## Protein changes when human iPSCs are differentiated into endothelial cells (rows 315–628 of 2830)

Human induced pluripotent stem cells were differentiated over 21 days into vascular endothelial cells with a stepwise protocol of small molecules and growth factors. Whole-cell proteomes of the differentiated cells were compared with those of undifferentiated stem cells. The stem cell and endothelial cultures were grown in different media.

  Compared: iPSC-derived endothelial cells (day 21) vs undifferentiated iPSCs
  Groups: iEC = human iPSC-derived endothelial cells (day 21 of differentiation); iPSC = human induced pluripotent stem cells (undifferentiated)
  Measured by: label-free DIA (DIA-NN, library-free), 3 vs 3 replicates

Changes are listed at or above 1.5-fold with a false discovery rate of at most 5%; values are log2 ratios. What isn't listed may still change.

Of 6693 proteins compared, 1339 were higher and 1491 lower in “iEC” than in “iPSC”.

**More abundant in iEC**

| symbol | accession | description | log2 fold change | consistent replicates |
| --- | --- | --- | --- | --- |
| NCEH1 | Q6PIU2 | Neutral cholesterol ester hydrolase 1 | +3.9 | 3/3 |
| L3HYPDH | Q96EM0 | Trans-3-hydroxy-L-proline dehydratase | +3.9 | 3/3 |
| SLFN5 | Q08AF3 | Schlafen family member 5 | +3.9 | 3/3 |
| RAB22A | Q9UL26 | Ras-related protein Rab-22A | +3.9 | 3/3 |
| SERPINB6 | P35237 | Serpin B6 | +3.8 | 3/3 |
| HSPG2 | P98160 | Basement membrane-specific heparan sulfate proteoglycan core protein | +3.8 | 3/3 |
| S100A11 | P31949 | Protein S100-A11 | +3.8 | 3/3 |
| KCTD12 | Q96CX2 | BTB/POZ domain-containing protein KCTD12 | +3.8 | 3/3 |
| TUBB6 | Q9BUF5 | Tubulin beta-6 chain | +3.8 | 3/3 |
| ITGA5 | P08648 | Integrin alpha-5 | +3.8 | 3/3 |
| GSTM3 | P21266 | Glutathione S-transferase Mu 3 | +3.7 | 3/3 |
| IDUA | P35475 | Alpha-L-iduronidase | +3.7 | 3/3 |
| RBMS2 | Q15434 | RNA-binding motif, single-stranded-interacting protein 2 | +3.7 | 3/3 |
| GALNT4 | Q8N4A0 | Polypeptide N-acetylgalactosaminyltransferase 4 | +3.7 | 3/3 |
| LIMS1 | P48059 | LIM and senescent cell antigen-like-containing domain protein 1 | +3.7 | 3/3 |
| CFL2 | Q9Y281 | Cofilin-2 | +3.7 | 3/3 |
| CNRIP1 | Q96F85 | CB1 cannabinoid receptor-interacting protein 1 | +3.7 | 3/3 |
| CAST | P20810 | Calpastatin | +3.7 | 3/3 |
| EFNB2 | P52799 | Ephrin-B2 | +3.6 | 3/3 |
| SNX18 | Q96RF0 | Sorting nexin-18 | +3.6 | 3/3 |
| SYDE1 | Q6ZW31 | Rho GTPase-activating protein SYDE1 | +3.6 | 3/3 |
| GSTO1 | P78417 | Glutathione S-transferase omega-1 | +3.6 | 3/3 |
| PDLIM5 | Q96HC4 | PDZ and LIM domain protein 5 | +3.6 | 3/3 |
| SORBS2 | O94875 | Sorbin and SH3 domain-containing protein 2 | +3.6 | 3/3 |
| ILK | Q13418 | Scaffold protein ILK | +3.6 | 3/3 |
| PLOD1 | Q02809 | Procollagen-lysine,2-oxoglutarate 5-dioxygenase 1 | +3.6 | 3/3 |
| LNPEP | Q9UIQ6 | Leucyl-cystinyl aminopeptidase | +3.6 | 3/3 |
| PDLIM4 | P50479 | PDZ and LIM domain protein 4 | +3.6 | 3/3 |
| SMPD1 | P17405 | Sphingomyelin phosphodiesterase | +3.6 | 3/3 |
| SEC14L2 | O76054 | SEC14-like protein 2 | +3.6 | 3/3 |
| DNASE1L1 | P49184 | Deoxyribonuclease-1-like 1 | +3.6 | 3/3 |
| ZYX | Q15942 | Zyxin | +3.6 | 3/3 |
| TANC1 | Q9C0D5 | Protein TANC1 | +3.6 | 3/3 |
| MAP1A | P78559 | Microtubule-associated protein 1A | +3.6 | 3/3 |
| ADAM9 | Q13443 | Disintegrin and metalloproteinase domain-containing protein 9 | +3.6 | 3/3 |
| TIMP2 | P16035 | Metalloproteinase inhibitor 2 | +3.6 | 3/3 |
| EVI5 | O60447 | Ecotropic viral integration site 5 protein homolog | +3.5 | 3/3 |
| SMTN | P53814 | Smoothelin | +3.5 | 3/3 |
| PCYT1A | P49585 | Choline-phosphate cytidylyltransferase A | +3.5 | 3/3 |
| EOGT | Q5NDL2 | EGF domain-specific O-linked N-acetylglucosamine transferase | +3.5 | 3/3 |
| ITGA2 | P17301 | Integrin alpha-2 | +3.5 | 3/3 |
| FKBP7 | Q9Y680 | Peptidyl-prolyl cis-trans isomerase FKBP7 | +3.5 | 3/3 |
| NEDD4 | P46934 | E3 ubiquitin-protein ligase NEDD4 | +3.5 | 3/3 |
| COL1A1 | P02452 | Collagen alpha-1(I) chain | +3.5 | 3/3 |
| RIT1 | Q92963 | GTP-binding protein Rit1 | +3.4 | 3/3 |
| HOOK3 | Q86VS8 | Protein Hook homolog 3 | +3.4 | 3/3 |
| STOML1 | Q9UBI4 | Stomatin-like protein 1 | +3.4 | 3/3 |
| PTGR3 | Q8N4Q0 | Prostaglandin reductase 3 | +3.4 | 3/3 |
| DCBLD1 | Q8N8Z6 | Discoidin, CUB and LCCL domain-containing protein 1 | +3.4 | 3/3 |
| SPRYD7 | Q5W111 | SPRY domain-containing protein 7 | +3.4 | 3/3 |
| GBE1 | Q04446 | 1,4-alpha-glucan-branching enzyme | +3.4 | 3/3 |
| SLC25A30 | Q5SVS4 | Kidney mitochondrial carrier protein 1 | +3.4 | 3/3 |
| ABCD1 | P33897 | ATP-binding cassette sub-family D member 1 | +3.4 | 3/3 |
| PALLD | Q8WX93 | Palladin | +3.4 | 3/3 |
| CALD1 | Q05682 | Caldesmon | +3.3 | 3/3 |
| COL12A1 | Q99715 | Collagen alpha-1(XII) chain | +3.3 | 3/3 |
| CTSB | P07858 | Cathepsin B | +3.3 | 3/3 |
| RELA | Q04206 | Transcription factor p65 | +3.3 | 3/3 |
| CPEB4/CPEB2 | Q17RY0 | Cytoplasmic polyadenylation element-binding protein 4 | +3.3 | 3/3 |
| TLN1 | Q9Y490 | Talin-1 | +3.3 | 3/3 |
| PTX3 | P26022 | Pentraxin-related protein PTX3 | +3.3 | 3/3 |
| MYADM | Q96S97 | Myeloid-associated differentiation marker | +3.3 | 3/3 |
| SEMA6B | Q9H3T3 | Semaphorin-6B | +3.3 | 2/2 |
| DOCK9 | Q9BZ29 | Dedicator of cytokinesis protein 9 | +3.3 | 3/3 |
| MAN2B2 | Q9Y2E5 | Epididymis-specific alpha-mannosidase | +3.2 | 3/3 |
| ARRB1 | P49407 | Beta-arrestin-1 | +3.2 | 3/3 |
| PARP4 | Q9UKK3 | Protein mono-ADP-ribosyltransferase PARP4 | +3.2 | 3/3 |
| AKT1 | P31749 | RAC-alpha serine/threonine-protein kinase | +3.2 | 3/3 |
| MYH9 | P35579 | Myosin-9 | +3.2 | 3/3 |
| ATP1A3 | P13637 | Sodium/potassium-transporting ATPase subunit alpha-3 | +3.2 | 2/2 |
| COMMD3 | Q9UBI1 | COMM domain-containing protein 3 | +3.2 | 3/3 |
| PLOD3 | O60568 | Multifunctional procollagen lysine hydroxylase and glycosyltransferase LH3 | +3.2 | 3/3 |
| GNPDA2 | Q8TDQ7 | Glucosamine-6-phosphate deaminase 2 | +3.2 | 3/3 |
| SH3RF1 | Q7Z6J0 | E3 ubiquitin-protein ligase SH3RF1 | +3.2 | 3/3 |
| IRF2BP2 | Q7Z5L9 | Interferon regulatory factor 2-binding protein 2 | +3.2 | 3/3 |
| CPT1A | P50416 | Carnitine O-palmitoyltransferase 1, liver isoform | +3.2 | 3/3 |
| PVR | P15151 | Poliovirus receptor | +3.2 | 3/3 |
| ECE1 | P42892 | Endothelin-converting enzyme 1 | +3.2 | 3/3 |
| NEK6 | Q9HC98 | Serine/threonine-protein kinase Nek6 | +3.2 | 3/3 |

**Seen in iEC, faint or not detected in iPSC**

| gene name | protein id | description | replicates detected |
| --- | --- | --- | --- |
| TNS2 | Q63HR2 | Tensin-2 | 3/3 |
| RIN2 | Q8WYP3 | Ras and Rab interactor 2 | 3/3 |
| ENTPD5 | O75356 | Nucleoside diphosphate phosphatase ENTPD5 | 3/3 |
| ADAMTS2 | O95450 | A disintegrin and metalloproteinase with thrombospondin motifs 2 | 3/3 |
| SDSL | Q96GA7 | Serine dehydratase-like | 3/3 |
| TCAF2 | A6NFQ2 | TRPM8 channel-associated factor 2 | 3/3 |
| FBXL8 | Q96CD0 | F-box/LRR-repeat protein 8 | 3/3 |
| TRADD | Q15628 | Tumor necrosis factor receptor type 1-associated DEATH domain protein | 3/3 |
| MECOM | Q03112 | Histone-lysine N-methyltransferase MECOM | 3/3 |
| IGFBP4 | P22692 | Insulin-like growth factor-binding protein 4 | 3/3 |
| JUNB | P17275 | Transcription factor JunB | 3/3 |
| ADGRG6 | Q86SQ4 | Adhesion G-protein coupled receptor G6 | 3/3 |
| SHROOM4 | Q9ULL8 | Protein Shroom4 | 3/3 |
| FZD6 | O60353 | Frizzled-6 | 3/3 |
| MGLL | Q99685 | Monoglyceride lipase | 3/3 |
| FRMD4B | Q9Y2L6 | FERM domain-containing protein 4B | 3/3 |
| RHOJ | Q9H4E5 | Rho-related GTP-binding protein RhoJ | 3/3 |
| IL4R | P24394 | Interleukin-4 receptor subunit alpha | 3/3 |
| FAM124B | Q9H5Z6 | Protein FAM124B | 3/3 |
| EFEMP2 | O95967 | EGF-containing fibulin-like extracellular matrix protein 2 | 3/3 |
| TYK2 | P29597 | Non-receptor tyrosine-protein kinase TYK2 | 3/3 |
| ZKSCAN1 | P17029 | Zinc finger protein with KRAB and SCAN domains 1 | 3/3 |
| CDKN1A | P38936 | Cyclin-dependent kinase inhibitor 1 | 3/3 |
| RCAN1 | P53805 | Calcipressin-1 | 3/3 |
| GRAP | Q13588 | GRB2-related adapter protein | 3/3 |
| PHLDA2 | Q53GA4 | Pleckstrin homology-like domain family A member 2 | 3/3 |
| SYTL4 | Q96C24 | Synaptotagmin-like protein 4 | 3/3 |
| SMURF2 | Q9HAU4 | E3 ubiquitin-protein ligase SMURF2 | 3/3 |
| HHIP | Q96QV1 | Hedgehog-interacting protein | 3/3 |
| SLC66A2 | Q8N2U9 | Solute carrier family 66 member 2 | 3/3 |
| PHKA1 | P46020 | Phosphorylase b kinase regulatory subunit alpha, skeletal muscle isoform | 3/3 |
| NFIC | P08651 | Nuclear factor 1 C-type | 3/3 |
| ARHGEF28 | Q8N1W1 | Rho guanine nucleotide exchange factor 28 | 3/3 |
| PLPP4 | Q5VZY2 | Phospholipid phosphatase 4 | 3/3 |
| LIPG | Q9Y5X9 | Endothelial lipase | 3/3 |
| CABCOCO1 | Q8IVU9 | Ciliary-associated calcium-binding coiled-coil protein 1 | 3/3 |
| FBRS | Q9HAH7 | Probable fibrosin-1 | 3/3 |
| ADAMTS12 | P58397 | A disintegrin and metalloproteinase with thrombospondin motifs 12 | 3/3 |
| CUEDC1 | Q9NWM3 | CUE domain-containing protein 1 | 3/3 |
| FAM98C | Q17RN3 | Protein FAM98C | 3/3 |
| SPATA18 | Q8TC71 | Mitochondria-eating protein | 3/3 |
| CRTC3 | Q6UUV7 | CREB-regulated transcription coactivator 3 | 3/3 |
| GIPC3 | Q8TF64 | PDZ domain-containing protein GIPC3 | 3/3 |
| ZHX3 | Q9H4I2 | Zinc fingers and homeoboxes protein 3 | 3/3 |
| PDE4D | Q08499 | 3',5'-cyclic-AMP phosphodiesterase 4D | 3/3 |
| WWTR1 | Q9GZV5 | WW domain-containing transcription regulator protein 1 | 3/3 |
| CRYBG3 | Q68DQ2 | Very large A-kinase anchor protein | 3/3 |
| MICU3 | Q86XE3 | Calcium uptake protein 3, mitochondrial | 3/3 |
| SOX7 | Q9BT81 | Transcription factor SOX-7 | 3/3 |
| SULF2 | Q8IWU5 | Extracellular sulfatase Sulf-2 | 3/3 |
| CDKN2A | P42771 | Cyclin-dependent kinase inhibitor 2A | 3/3 |
| GRK5 | P34947 | G protein-coupled receptor kinase 5 | 3/3 |
| LTBP2 | Q14767 | Latent-transforming growth factor beta-binding protein 2 | 3/3 |
| CLEC11A | Q9Y240 | C-type lectin domain family 11 member A | 3/3 |
| BMPER | Q8N8U9 | BMP-binding endothelial regulator protein | 3/3 |
| BMX | P51813 | Cytoplasmic tyrosine-protein kinase BMX | 3/3 |
| EVA1A | Q9H8M9 | Protein eva-1 homolog A | 3/3 |
| LRRC17 | Q8N6Y2 | Leucine-rich repeat-containing protein 17 | 3/3 |
| B9D2 | Q9BPU9 | B9 domain-containing protein 2 | 3/3 |
| OGFRL1 | Q5TC84 | Opioid growth factor receptor-like protein 1 | 3/3 |
| C1QTNF6 | Q9BXI9 | Complement C1q tumor necrosis factor-related protein 6 | 3/3 |
| SLC25A51 | Q9H1U9 | Mitochondrial nicotinamide adenine dinucleotide transporter SLC25A51 | 3/3 |
| CPNE5 | Q9HCH3 | Copine-5 | 3/3 |
| HYI | Q5T013 | Putative hydroxypyruvate isomerase | 3/3 |
| RIN3 | Q8TB24 | Ras and Rab interactor 3 | 3/3 |
| PCDHGA10 | Q9Y5H3 | Protocadherin gamma-A10 | 3/3 |
| USP53 | Q70EK8 | Ubiquitin carboxyl-terminal hydrolase 53 | 3/3 |
| ADGRE5 | P48960 | Adhesion G protein-coupled receptor E5 | 3/3 |
| PSTPIP2 | Q9H939 | Proline-serine-threonine phosphatase-interacting protein 2 | 3/3 |
| DENND4A | Q7Z401 | C-myc promoter-binding protein | 3/3 |
| C4BPA | P04003 | C4b-binding protein alpha chain | 3/3 |
| CCSER2 | Q9H7U1 | Serine-rich coiled-coil domain-containing protein 2 | 3/3 |
| CCND3 | P30281 | G1/S-specific cyclin-D3 | 3/3 |
| PCDHGB6/PCDHGA10 | Q9Y5F9 | Protocadherin gamma-B6 | 3/3 |
| ATXN1 | P54253 | Ataxin-1 | 3/3 |
| CARD6 | Q9BX69 | Caspase recruitment domain-containing protein 6 | 3/3 |
| DUSP22 | Q9NRW4 | Dual specificity protein phosphatase 22 | 3/3 |
| RAPGEF5 | Q92565 | Rap guanine nucleotide exchange factor 5 | 3/3 |

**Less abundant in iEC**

| symbol | accession | name | log2 fold change | consistent replicates |
| --- | --- | --- | --- | --- |
| AEBP2 | Q6ZN18 | Zinc finger protein AEBP2 | -3.5 | 2/2 |
| PODXL | O00592 | Podocalyxin | -3.5 | 3/3 |
| SMARCD1 | Q96GM5 | SWI/SNF-related matrix-associated actin-dependent regulator of chromatin subfamily D member 1 | -3.5 | 3/3 |
| QPRT | Q15274 | Nicotinate-nucleotide pyrophosphorylase [carboxylating] | -3.5 | 3/3 |
| ZNF532 | Q9HCE3 | Zinc finger protein 532 | -3.5 | 3/3 |
| UHRF1 | Q96T88 | E3 ubiquitin-protein ligase UHRF1 | -3.5 | 3/3 |
| H2AZ1/H2AZ2 | P0C0S5 | Histone H2A.Z | -3.5 | 3/3 |
| NLGN4X | Q8N0W4 | Neuroligin-4, X-linked | -3.4 | 2/2 |
| PINX1 | Q96BK5 | PIN2/TERF1-interacting telomerase inhibitor 1 | -3.4 | 2/2 |
| EED | O75530 | Polycomb protein EED | -3.4 | 3/3 |
| MEAF6 | Q9HAF1 | Chromatin modification-related protein MEAF6 | -3.4 | 2/2 |
| H2BC20P/H2BC19P | Q6DN03 | Putative histone H2B type 2-C | -3.4 | 3/3 |
| ZNF189 | O75820 | Zinc finger protein 189 | -3.4 | 2/2 |
| PTPN13 | Q12923 | Tyrosine-protein phosphatase non-receptor type 13 | -3.4 | 3/3 |
| POLR2L | P62875 | DNA-directed RNA polymerases I, II, and III subunit RPABC5 | -3.4 | 3/3 |
| MREG | Q8N565 | Melanoregulin | -3.4 | 3/3 |
| BRD1 | O95696 | Bromodomain-containing protein 1 | -3.4 | 3/3 |
| FBXO2 | Q9UK22 | F-box only protein 2 | -3.3 | 3/3 |
| JMJD1C | Q15652 | Probable JmjC domain-containing histone demethylation protein 2C | -3.3 | 3/3 |
| SLC2A3 | P11169 | Solute carrier family 2, facilitated glucose transporter member 3 | -3.3 | 3/3 |
| PARP1 | P09874 | Poly [ADP-ribose] polymerase 1 | -3.3 | 3/3 |
| PTGIS | Q16647 | Prostacyclin synthase | -3.3 | 2/2 |
| KIF23 | Q02241 | Kinesin-like protein KIF23 | -3.3 | 2/2 |
| MSH6 | P52701 | DNA mismatch repair protein Msh6 | -3.3 | 3/3 |
| CLGN | O14967 | Calmegin | -3.3 | 3/3 |
| MGME1 | Q9BQP7 | Mitochondrial genome maintenance exonuclease 1 | -3.3 | 3/3 |
| MDC1 | Q14676 | Mediator of DNA damage checkpoint protein 1 | -3.3 | 3/3 |
| STAG2 | Q8N3U4 | Cohesin subunit SA-2 | -3.3 | 3/3 |
| GPR143 | P51810 | G-protein coupled receptor 143 | -3.3 | 3/3 |
| ERBB2 | P04626 | Receptor tyrosine-protein kinase erbB-2 | -3.3 | 3/3 |
| ZNF689 | Q96CS4 | Zinc finger protein 689 | -3.3 | 2/2 |
| NCAPH | Q15003 | Condensin complex subunit 2 | -3.3 | 2/2 |
| KAT7 | O95251 | Histone acetyltransferase KAT7 | -3.3 | 3/3 |
| H1-10 | Q92522 | Histone H1.10 | -3.3 | 3/3 |
| GPATCH4 | Q5T3I0 | G patch domain-containing protein 4 | -3.3 | 3/3 |
| BRWD1 | Q9NSI6 | Bromodomain and WD repeat-containing protein 1 | -3.3 | 3/3 |
| KDM2B | Q8NHM5 | Lysine-specific demethylase 2B | -3.2 | 3/3 |
| SCARF1 | Q14162 | Scavenger receptor class F member 1 | -3.2 | 3/3 |
| ING5 | Q8WYH8 | Inhibitor of growth protein 5 | -3.2 | 3/3 |
| MTF2 | Q9Y483 | Metal-response element-binding transcription factor 2 | -3.2 | 2/2 |
| MBTD1 | Q05BQ5 | MBT domain-containing protein 1 | -3.2 | 2/2 |
| ZMYND8 | Q9ULU4 | MYND-type zinc finger-containing chromatin reader ZMYND8 | -3.2 | 3/3 |
| LRRC1 | Q9BTT6 | Leucine-rich repeat-containing protein 1 | -3.2 | 3/3 |
| ZC3H18 | Q86VM9 | Zinc finger CCCH domain-containing protein 18 | -3.2 | 3/3 |
| LLGL2 | Q6P1M3 | LLGL scribble cell polarity complex component 2 | -3.2 | 2/2 |
| PARD3 | Q8TEW0 | Partitioning defective 3 homolog | -3.2 | 3/3 |
| KLHL7 | Q8IXQ5 | Kelch-like protein 7 | -3.1 | 3/3 |
| CTCF | P49711 | Transcriptional repressor CTCF | -3.1 | 3/3 |
| TPX2 | Q9ULW0 | Targeting protein for Xklp2 | -3.1 | 2/2 |
| RYBP | Q8N488 | RING1 and YY1-binding protein | -3.0 | 3/3 |
| ZMYM3 | Q14202 | Zinc finger MYM-type protein 3 | -3.0 | 3/3 |
| GPT2 | Q8TD30 | Alanine aminotransferase 2 | -3.0 | 3/3 |
| DNMT1 | P26358 | DNA (cytosine-5)-methyltransferase 1 | -3.0 | 3/3 |
| L2HGDH | Q9H9P8 | L-2-hydroxyglutarate dehydrogenase, mitochondrial | -3.0 | 3/3 |
| AK4 | P27144 | Adenylate kinase 4, mitochondrial | -3.0 | 3/3 |
| PTPRS | Q13332 | Receptor-type tyrosine-protein phosphatase S | -3.0 | 3/3 |
| TCF7L2 | Q9NQB0 | Transcription factor 7-like 2 | -3.0 | 2/2 |
| VPS72 | Q15906 | Vacuolar protein sorting-associated protein 72 homolog | -3.0 | 2/2 |
| TGIF1 | Q15583 | Homeobox protein TGIF1 | -3.0 | 3/3 |
| NCAPG | Q9BPX3 | Condensin complex subunit 3 | -3.0 | 2/2 |
| SUZ12 | Q15022 | Polycomb protein SUZ12 | -3.0 | 3/3 |
| BPTF | Q12830 | Nucleosome-remodeling factor subunit BPTF | -3.0 | 3/3 |
| MSH2 | P43246 | DNA mismatch repair protein Msh2 | -3.0 | 3/3 |
| ORC2 | Q13416 | Origin recognition complex subunit 2 | -3.0 | 3/3 |
| MUTYH | Q9UIF7 | Adenine DNA glycosylase | -3.0 | 3/3 |
| RNF138 | Q8WVD3 | E3 ubiquitin-protein ligase RNF138 | -3.0 | 2/2 |
| MAGI1 | Q96QZ7 | Membrane-associated guanylate kinase, WW and PDZ domain-containing protein 1 | -2.9 | 3/3 |
| EZH2 | Q15910 | Histone-lysine N-methyltransferase EZH2 | -2.9 | 3/3 |
| POLD1 | P28340 | DNA polymerase delta catalytic subunit | -2.9 | 3/3 |
| AASS | Q9UDR5 | Alpha-aminoadipic semialdehyde synthase, mitochondrial | -2.9 | 3/3 |
| SEC61A2 | Q9H9S3 | Protein transport protein Sec61 subunit alpha isoform 2 | -2.9 | 2/2 |
| PIAS2 | O75928 | E3 SUMO-protein ligase PIAS2 | -2.9 | 3/3 |
| NCAPD3 | P42695 | Condensin-2 complex subunit D3 | -2.9 | 2/2 |
| CKAP2 | Q8WWK9 | Cytoskeleton-associated protein 2 | -2.9 | 2/2 |
| BRD7 | Q9NPI1 | Bromodomain-containing protein 7 | -2.9 | 3/3 |
| SLC5A6 | Q9Y289 | Sodium-dependent multivitamin transporter | -2.8 | 3/3 |
| CEBPZ | Q03701 | CCAAT/enhancer-binding protein zeta | -2.8 | 3/3 |
| VRK1 | Q99986 | Serine/threonine-protein kinase VRK1 | -2.8 | 3/3 |
| KDM5B | Q9UGL1 | Lysine-specific demethylase 5B | -2.8 | 3/3 |

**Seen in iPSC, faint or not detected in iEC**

| gene | protein id | protein name | replicates detected |
| --- | --- | --- | --- |
| GCNT2 | Q8N0V5 | N-acetyllactosaminide beta-1,6-N-acetylglucosaminyl-transferase | 3/3 |
| DEPDC1B | Q8WUY9 | DEP domain-containing protein 1B | 3/3 |
| WEE1 | P30291 | Wee1-like protein kinase | 3/3 |
| PIMREG | Q9BSJ6 | Protein PIMREG | 3/3 |
| ZSCAN10 | Q96SZ4 | Zinc finger and SCAN domain-containing protein 10 | 3/3 |
| SHISA2 | Q6UWI4 | Protein shisa-2 homolog | 3/3 |
| CDC25C | P30307 | M-phase inducer phosphatase 3 | 3/3 |
| TJP3 | O95049 | Tight junction protein ZO-3 | 3/3 |
| SUMO1 | P63165 | Small ubiquitin-related modifier 1 | 3/3 |
| WDR76 | Q9H967 | WD repeat-containing protein 76 | 3/3 |
| GPC3 | P51654 | Glypican-3 | 3/3 |
| CYP26A1 | O43174 | Cytochrome P450 26A1 | 3/3 |
| HS6ST1 | O60243 | Heparan-sulfate 6-O-sulfotransferase 1 | 3/3 |
| CA14 | Q9ULX7 | Carbonic anhydrase 14 | 3/3 |
| GALNT3 | Q14435 | Polypeptide N-acetylgalactosaminyltransferase 3 | 3/3 |
| ENPP5 | Q9UJA9 | Ectonucleotide pyrophosphatase/phosphodiesterase family member 5 | 3/3 |
| GABRA3 | P34903 | Gamma-aminobutyric acid receptor subunit alpha-3 | 3/3 |
| RAB19 | A4D1S5 | Ras-related protein Rab-19 | 3/3 |
| RLF | Q13129 | Zinc finger protein Rlf | 3/3 |
| GCHFR | P30047 | GTP cyclohydrolase 1 feedback regulatory protein | 3/3 |
| ZNF646 | O15015 | Zinc finger protein 646 | 3/3 |
| H1-6 | P22492 | Histone H1t | 3/3 |
| GABRB3 | P28472 | Gamma-aminobutyric acid receptor subunit beta-3 | 3/3 |
| STK33 | Q9BYT3 | Serine/threonine-protein kinase 33 | 3/3 |
| TAF9B | Q9HBM6 | Transcription initiation factor TFIID subunit 9B | 3/3 |
| CALB1 | P05937 | Calbindin | 3/3 |
| BIRC5 | O15392 | Baculoviral IAP repeat-containing protein 5 | 3/3 |
| SKP2 | Q13309 | S-phase kinase-associated protein 2 | 3/3 |
| E2F6 | O75461 | Transcription factor E2F6 | 3/3 |
| ZIC3/ZIC2/ZIC5 | O60481 | Zinc finger protein ZIC 3 | 3/3 |
| FAM83D | Q9H4H8 | Protein FAM83D | 3/3 |
| UBE2C | O00762 | Ubiquitin-conjugating enzyme E2 C | 3/3 |
| RAD54B | Q9Y620 | DNA repair and recombination protein RAD54B | 3/3 |
| CGAS | Q8N884 | Cyclic GMP-AMP synthase | 3/3 |
| USP44 | Q9H0E7 | Ubiquitin carboxyl-terminal hydrolase 44 | 3/3 |
| CCDC77 | Q9BR77 | Coiled-coil domain-containing protein 77 | 3/3 |
| CENPO | Q9BU64 | Centromere protein O | 3/3 |
| UTF1 | Q5T230 | Undifferentiated embryonic cell transcription factor 1 | 3/3 |
| ZNF768 | Q9H5H4 | Zinc finger protein 768 | 3/3 |
| CENPH | Q9H3R5 | Centromere protein H | 3/3 |
| ZNF121 | P58317 | Zinc finger protein 121 | 3/3 |
| MBD4 | O95243 | Methyl-CpG-binding domain protein 4 | 3/3 |
| SLC4A11 | Q8NBS3 | Solute carrier family 4 member 11 | 3/3 |
| SYT2 | Q8N9I0 | Synaptotagmin-2 | 3/3 |
| TFAP2C | Q92754 | Transcription factor AP-2 gamma | 3/3 |
| FOXRED2 | Q8IWF2 | FAD-dependent oxidoreductase domain-containing protein 2 | 3/3 |
| KBTBD8 | Q8NFY9 | Kelch repeat and BTB domain-containing protein 8 | 3/3 |
| RAB3C | Q96E17 | Ras-related protein Rab-3C | 3/3 |
| GMNN | O75496 | Geminin | 3/3 |
| OGDHL | Q9ULD0 | 2-oxoglutarate dehydrogenase-like, mitochondrial | 3/3 |
| ZSCAN21 | Q9Y5A6 | Zinc finger and SCAN domain-containing protein 21 | 3/3 |
| GALNT17 | Q6IS24 | Polypeptide N-acetylgalactosaminyltransferase 17 | 3/3 |
| SEMA4D | Q92854 | Semaphorin-4D | 3/3 |
| TRIM39 | Q9HCM9 | E3 ubiquitin-protein ligase TRIM39 | 3/3 |
| PLEKHA7 | Q6IQ23 | Pleckstrin homology domain-containing family A member 7 | 3/3 |
| BRPF1/BRPF3 | P55201 | Peregrin | 3/3 |
| TOM1L1 | O75674 | TOM1-like protein 1 | 3/3 |
| FABP7 | O15540 | Fatty acid-binding protein, brain | 3/3 |
| RMI1 | Q9H9A7 | RecQ-mediated genome instability protein 1 | 3/3 |
| BMPR1A | P36894 | Bone morphogenetic protein receptor type-1A | 3/3 |
| PARD6G/PARD6B | Q9BYG4 | Partitioning defective 6 homolog gamma | 3/3 |
| HIRIP3 | Q9BW71 | HIRA-interacting protein 3 | 3/3 |
| MPP7 | Q5T2T1 | MAGUK p55 subfamily member 7 | 3/3 |
| FAAH | O00519 | Fatty-acid amide hydrolase 1 | 3/3 |
| SLC6A8 | P48029 | Sodium- and chloride-dependent creatine transporter 1 | 3/3 |
| CNMD | O75829 | Leukocyte cell-derived chemotaxin 1 | 3/3 |
| SHANK2 | Q9UPX8 | SH3 and multiple ankyrin repeat domains protein 2 | 3/3 |
| ESRP2 | Q9H6T0 | Epithelial splicing regulatory protein 2 | 3/3 |
| PNMA8A | Q86V59 | Paraneoplastic antigen-like protein 8A | 3/3 |
| PYGM | P11217 | Glycogen phosphorylase, muscle form | 3/3 |
| LDHD | Q86WU2 | Probable D-lactate dehydrogenase, mitochondrial | 3/3 |
| SAMD1 | Q6SPF0 | Sterile alpha motif domain-containing protein 1 | 3/3 |
| ZHX2 | Q9Y6X8 | Zinc fingers and homeoboxes protein 2 | 3/3 |
| FAM124A | Q86V42 | Protein FAM124A | 3/3 |
| DDX25 | Q9UHL0 | ATP-dependent RNA helicase DDX25 | 3/3 |
| GAL3ST3 | Q96A11 | Galactose-3-O-sulfotransferase 3 | 3/3 |
| AUTS2 | Q8WXX7 | Autism susceptibility gene 2 protein | 3/3 |
| IGFBPL1 | Q8WX77 | Insulin-like growth factor-binding protein-like 1 | 3/3 |